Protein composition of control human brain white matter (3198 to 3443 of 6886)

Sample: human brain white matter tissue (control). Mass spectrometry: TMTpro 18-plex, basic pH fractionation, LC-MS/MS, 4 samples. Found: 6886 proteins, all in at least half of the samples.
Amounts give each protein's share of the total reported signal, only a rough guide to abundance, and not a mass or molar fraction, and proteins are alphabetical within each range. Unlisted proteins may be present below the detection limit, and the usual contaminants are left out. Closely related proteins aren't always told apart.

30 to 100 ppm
AAMDC (Mth938 domain-containing protein); AAMP (Angio-associated migratory cell protein); ABCF3 (ATP-binding cassette sub-family F member 3); ABRAXAS2 (BRISC complex subunit Abraxas 2); ACVR1B (Activin receptor type-1B); AGO2 (Protein argonaute-2); ALDH18A1 (Delta-1-pyrroline-5-carboxylate synthase); ALG11 (GDP-Man:Man(3)GlcNAc(2)-PP-Dol alpha-1,2-mannosyltransferase); ALG2 (Alpha-1,3/1,6-mannosyltransferase ALG2); ANAPC7 (Anaphase-promoting complex subunit 7); ANP32B (Acidic leucine-rich nuclear phosphoprotein 32 family member B); APBB1 (Amyloid-beta A4 precursor protein-binding family B member 1); APC2 (Adenomatous polyposis coli protein 2); APIP (Methylthioribulose-1-phosphate dehydratase); APLP1 (Amyloid-like protein 1); ARFGAP2 (ADP-ribosylation factor GTPase-activating protein 2); ARFGAP3 (ADP-ribosylation factor GTPase-activating protein 3); ARHGEF11 (Rho guanine nucleotide exchange factor 11); ARHGEF6 (Rho guanine nucleotide exchange factor 6); ARMH3 (Armadillo-like helical domain-containing protein 3); ASAP2 (Arf-GAP with SH3 domain, ANK repeat and PH domain-containing protein 2); ASPHD2 (Aspartate beta-hydroxylase domain-containing protein 2); ASPSCR1 (Tether containing UBX domain for GLUT4); ATG5 (Autophagy protein 5); ATXN3 (Ubiquitinyl hydrolase 1); BABAM2 (BRISC and BRCA1-A complex member 2).
BAG5 (BAG family molecular chaperone regulator 5); BID (BH3-interacting domain death agonist); BORCS5 (BLOC-1-related complex subunit 5); BRCC3 (Lys-63-specific deubiquitinase BRCC36); BSCL2 (Seipin); BTAF1 (TATA-binding protein-associated factor 172); BUB3 (Mitotic checkpoint protein BUB3); C15orf38-AP3S2 (Arpin); CACNA1B (Voltage-dependent N-type calcium channel subunit alpha); CACNA1E (Voltage-dependent R-type calcium channel subunit alpha); CBARP (Voltage-dependent calcium channel beta subunit-associated regulatory protein); CCDC90B (Coiled-coil domain-containing protein 90B, mitochondrial); CCDC92 (Coiled-coil domain-containing protein 92); CDK14 (Cyclin-dependent kinase 14); CHGB (Secretogranin-1); CHN2 (Beta-chimaerin); CLCN6 (H(+)/Cl(-) exchange transporter 6); COG4 (Component of oligomeric Golgi complex 4); COX7C (Cytochrome c oxidase subunit 7C, mitochondrial); CRHBP (Corticotropin-releasing factor-binding protein); CSTF2 (Cleavage stimulation factor subunit 2); CSTF3 (Cleavage stimulation factor subunit 3); CTH (Cystathionine gamma-lyase); CTSH (Pro-cathepsin H); CTSL (Procathepsin L); CYB5B (Cytochrome b5 type B).
CYBB (NADPH oxidase 2); DENND5A (DENN domain-containing protein 5A); DGKE (Diacylglycerol kinase epsilon); DGUOK (Deoxyguanosine kinase, mitochondrial); DHRS4 (Dehydrogenase/reductase SDR family member 4); DNAJC8 (DnaJ homolog subfamily C member 8); DTX3 (Probable E3 ubiquitin-protein ligase DTX3); EFHD1 (EF-hand domain-containing protein D1); EHHADH (Peroxisomal bifunctional enzyme); EIF2B4 (Translation initiation factor eIF-2B subunit delta); ELOB (Elongin-B); EML1 (Echinoderm microtubule-associated protein-like 1); EML4 (Echinoderm microtubule-associated protein-like 4); ENPP2 (Ectonucleotide pyrophosphatase/phosphodiesterase family member 2); ERLEC1 (Endoplasmic reticulum lectin 1); EWSR1 (RNA-binding protein EWS); FGD5 (FGD5 protein); FGF12 (Fibroblast growth factor 12); FRMD4A (FERM domain-containing protein 4A); FRMD5 (FERM domain-containing protein 5); FUBP3 (Far upstream element-binding protein 3); FXN (Frataxin, mitochondrial); GALE (UDP-glucose 4-epimerase); GALM (Galactose mutarotase); GCDH (Glutaryl-CoA dehydrogenase, mitochondrial); GCLM (Glutamate--cysteine ligase regulatory subunit).
GDAP1L1 (Ganglioside-induced differentiation-associated protein 1-like 1); GOLGA7 (Golgin subfamily A member 7); GRIP1 (Glutamate receptor-interacting protein 1); GTPBP10 (GTP-binding protein 10); H1-10 (Histone H1.10); H2AC20 (Histone H2A type 2-C); HCCS (Holocytochrome c-type synthase); HDHD5 (Haloacid dehalogenase-like hydrolase domain-containing 5); HEBP2 (Heme-binding protein 2); HEXA (Beta-hexosaminidase subunit alpha); HID1 (Protein HID1); HINT2 (Adenosine 5'-monophosphoramidase HINT2); HNMT (Histamine N-methyltransferase); HOMER2 (Homer protein homolog 2); HS1BP3 (HCLS1-binding protein 3); HSPB6 (Heat shock protein beta-6); IGFBP7 (Insulin-like growth factor-binding protein 7); IGHV3-7 (Immunoglobulin heavy variable 3-7); IGHV3OR16-9 (Immunoglobulin heavy variable 3/OR16-9 (non-functional)); IGLON5 (IgLON family member 5); IQSEC3 (IQ motif and SEC7 domain-containing protein 3); ITIH2 (Inter-alpha-trypsin inhibitor heavy chain H2); ITM2C (Integral membrane protein 2C); ITPK1 (Inositol-tetrakisphosphate 1-kinase); JAKMIP2 (Janus kinase and microtubule-interacting protein 2); JAKMIP3 (Janus kinase and microtubule-interacting protein 3).
JPT2 (Jupiter microtubule associated homolog 2); KAT6A (Histone acetyltransferase); KCNH1 (Potassium voltage-gated channel subfamily H member 1); KCTD8 (BTB/POZ domain-containing protein KCTD8); KHDRBS1 (KH domain-containing, RNA-binding, signal transduction-associated protein 1); KIAA1549 (UPF0606 protein KIAA1549); LAMTOR1 (Ragulator complex protein LAMTOR1); LETMD1 (LETM1 domain-containing protein 1); LGALS8 (Galectin-8); LGI4 (Leucine-rich repeat LGI family member 4); LRRC8B (Volume-regulated anion channel subunit LRRC8B); LRRTM2 (Leucine-rich repeat transmembrane neuronal protein 2); LTN1 (E3 ubiquitin-protein ligase listerin); MAGOH (Protein mago nashi homolog); MGST1 (Microsomal glutathione S-transferase 1); MICOS13 (MICOS complex subunit MIC13); MICU1 (Calcium uptake protein 1, mitochondrial); MINDY1 (Ubiquitin carboxyl-terminal hydrolase MINDY-1); MIX23 (Coiled-coil domain-containing protein 58); MSMO1 (Methylsterol monooxygenase 1); MT-ATP6 (ATP synthase F(0) complex subunit a); MTARC1 (Mitochondrial amidoxime-reducing component 1); MTMR6 (Phosphatidylinositol-3,5-bisphosphate 3-phosphatase MTMR6); MTX3 (Metaxin-3); MX1 (Interferon-induced GTP-binding protein Mx1); MYG1 (MYG1 exonuclease).
MYO9A (Unconventional myosin-IXa); NASP (Nuclear autoantigenic sperm protein); NCSTN (Nicastrin); NHERF2 (Na(+)/H(+) exchange regulatory cofactor NHE-RF2); NIF3L1 (NIF3-like protein 1); NINJ2 (Ninjurin 2, isoform CRA_a); NLGN4X (Neuroligin-4, X-linked); NPC2 (Epididymal secretory protein E1); NPTXR (Neuronal pentraxin receptor); NPY (Pro-neuropeptide Y); NUDT12 (NAD-capped RNA hydrolase NUDT12); NUP133 (Nuclear pore complex protein Nup133); NUP153 (Nuclear pore complex protein Nup153); NUP155 (Nuclear pore complex protein Nup155); NUP210 (Nuclear pore membrane glycoprotein 210); NUP54 (Nucleoporin p54); OAS3 (2'-5'-oligoadenylate synthase 3); OPHN1 (Oligophrenin-1); OSBPL2 (Oxysterol-binding protein); PABPC4 (Polyadenylate-binding protein 4); PARVA (Alpha-parvin); PCNA (Proliferating cell nuclear antigen); PCSK1 (Neuroendocrine convertase 1); PDE4B (3',5'-cyclic-AMP phosphodiesterase 4B); PEX11B (Peroxisomal membrane protein 11B); PFDN2 (Prefoldin subunit 2).
PGAP1 (GPI inositol-deacylase); PHLDA3 (Pleckstrin homology-like domain family A member 3); PHPT1 (14 kDa phosphohistidine phosphatase); PLCXD3 (PI-PLC X domain-containing protein 3); PLXNB3 (Plexin-B3); PML (Protein PML); POLR2I (DNA-directed RNA polymerase II subunit RPB9); PPAT (Amidophosphoribosyltransferase); PRAF2 (PRA1 family protein 2); PRKACB (cAMP-dependent protein kinase catalytic subunit beta); PRKCI (Protein kinase C iota type); PSME2 (Proteasome activator complex subunit 2); PTPRT (Protein-tyrosine-phosphatase); RAB30 (Ras-related protein Rab-30); RABIF (Guanine nucleotide exchange factor MSS4); RALBP1 (RalA-binding protein 1); RBM22 (Pre-mRNA-splicing factor RBM22); REEP5 (Receptor expression-enhancing protein 5); RER1 (Protein RER1); REV1 (DNA repair protein REV1); RGS10 (Regulator of G-protein signaling 10); RIMBP2 (RIMS-binding protein 2); RIMS2 (Regulating synaptic membrane exocytosis protein 2); RIN2 (Ras and Rab interactor 2); RLBP1 (Retinaldehyde-binding protein 1); RNASET2 (Ribonuclease T2).
RPE (Ribulose-phosphate 3-epimerase); RPIA (Ribose-5-phosphate isomerase); RPS14 (40S ribosomal protein S14); RPS29 (Small ribosomal subunit protein uS14); RUFY1 (RUN and FYVE domain-containing protein 1); S100A10 (Protein S100-A10); SASH1 (SAM and SH3 domain-containing protein 1); SCAMP4 (Secretory carrier-associated membrane protein 4); SCG3 (Secretogranin-3); SCLY (Selenocysteine lyase); SDR39U1 (Epimerase family protein SDR39U1); SEPSECS (O-phosphoseryl-tRNA(Sec) selenium transferase); SESTD1 (SEC14 domain and spectrin repeat-containing protein 1); SF3A3 (Splicing factor 3A subunit 3); SH3GLB1 (Endophilin-B1); SHOC2 (Leucine-rich repeat protein SHOC-2); SLC25A20 (Mitochondrial carnitine/acylcarnitine carrier protein); SLC30A1 (Proton-coupled zinc antiporter SLC30A1); SLC7A14 (Solute carrier family 7 member 14); SLC9A1 (Sodium/hydrogen exchanger 1); SMAD2 (Mothers against decapentaplegic homolog 2); SMAD4 (Mothers against decapentaplegic homolog); SMU1 (WD40 repeat-containing protein SMU1); SNRNP70 (U1 small nuclear ribonucleoprotein 70 kDa); SNU13 (Ribonucloprotein); SNX30 (Sorting nexin-30).
SOS1 (Son of sevenless homolog 1); SPON1 (Spondin-1); SRP68 (Signal recognition particle subunit SRP68); SRPK2 (SRSF protein kinase 2); SRRM2 (Serine/arginine repetitive matrix protein 2); STK4 (Serine/threonine-protein kinase 4); STRADA (STE20-related kinase adapter protein alpha); STRN3 (Striatin-3); STS (Steryl-sulfatase); SUB1 (Activated RNA polymerase II transcriptional coactivator p15); SUPT6H (Transcription elongation factor SPT6); TAOK2 (Serine/threonine-protein kinase TAO2); TESPA1 (Protein TESPA1); THYN1 (Thymocyte nuclear protein 1); TIMM29 (Mitochondrial import inner membrane translocase subunit Tim29); TIMP3 (Metalloproteinase inhibitor 3); TM7SF2 (Delta(14)-sterol reductase TM7SF2); TM9SF3 (Transmembrane 9 superfamily member 3); TMEM132A (Transmembrane protein 132A); TNS2 (Tensin-2); TRIM32 (E3 ubiquitin-protein ligase TRIM32); TRRAP (Transformation/transcription domain-associated protein); TTC38 (Tetratricopeptide repeat protein 38); TXLNA (Alpha-taxilin); UBE3B (Ubiquitin-protein ligase E3B); UBXN1 (UBX domain-containing protein 1).
UQCC1 (Ubiquinol-cytochrome c reductase complex assembly factor 1); USP10 (Ubiquitin carboxyl-terminal hydrolase 10); USP54 (Ubiquitin carboxyl-terminal hydrolase 54); VGF (Neurosecretory protein VGF); WARS2 (Tryptophan--tRNA ligase, mitochondrial); WASHC2A (WASH complex subunit 2A); WDR77 (Methylosome protein WDR77); WDR82 (WD repeat-containing protein 82); WIPF2 (WAS/WASL-interacting protein family member 2); WWP2 (NEDD4-like E3 ubiquitin-protein ligase WWP2); XPO4 (Exportin-4); ZNF638 (Zinc finger protein 638).